## At1g45150 (Alpha-1,6-mannosyl-glycoprotein 2-beta-N-acetylglucosaminyltransferase), Arabidopsis thaliana [AT1G45150]

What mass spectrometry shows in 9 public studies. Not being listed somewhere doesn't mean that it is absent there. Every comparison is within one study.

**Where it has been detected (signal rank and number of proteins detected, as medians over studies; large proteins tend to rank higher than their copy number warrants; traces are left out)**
• seed; no. 2100 of 7800 (1 study)
• root; no. 3700 of 7300 (2 studies, 2700 to 4700)
• cultured cells; no. 3200 of 5100 (2 studies, 2200 to 4200)
• seedling; no. 3900 of 6100 (1 study)
• whole plant; no. 6500 of 10000 (1 study)

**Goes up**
• Cvi-0 vs Col-0, imbibed seeds, monosomal fraction — seeds of Arabidopsis thaliana accession Cvi-0 vs seeds of Arabidopsis thaliana accession Col-0 — 3.3× (n=3)
• nitrogen starvation vs control with nitrogen, in atg7 knockout — Arabidopsis thaliana plants — 2.4× (n=4)
• nitrogen starvation vs control with nitrogen, in atg8 nine-gene mutant — Arabidopsis thaliana plants — 3.5× (n=4)

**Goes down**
• carbon starvation vs control with carbon, in atg5 knockout — Arabidopsis thaliana plants — 8.9× (n=4)
• carbon starvation vs control with carbon, in atg8 nine-gene mutant — Arabidopsis thaliana plants — 3.8× (n=4)